## Homoserine kinase (CHLRE_02g082250v5) in Chlamydomonas reinhardtii

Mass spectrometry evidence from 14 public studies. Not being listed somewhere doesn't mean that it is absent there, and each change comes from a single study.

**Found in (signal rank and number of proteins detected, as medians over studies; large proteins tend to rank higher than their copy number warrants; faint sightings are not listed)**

• cultured cells	no. 710 of 2600 (12 studies, middle half 600 to 820)

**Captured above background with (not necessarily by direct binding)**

• anti-HA pull-downs from Chlamydomonas reinhardtii cells; HA-tagged uL5 pull-down (chloramphenicol) vs untagged control pull-down: 16× (n=3)
• anti-HA pull-downs from Chlamydomonas reinhardtii cells; HA-tagged uS3 pull-down (chloramphenicol) vs wild-type untagged control pull-down: 11× (n=3)
• anti-HA pull-downs of plastid ribosomes (uL5c-HA) from Chlamydomonas reinhardtii CC-1690 cells vs anti-HA pull-downs from Chlamydomonas reinhardtii CC-1690 cells without HA-tagged protein; uL5c-HA pull-down vs untagged control, both at 25 °C: quantified only in L5-HA 25C (n=3)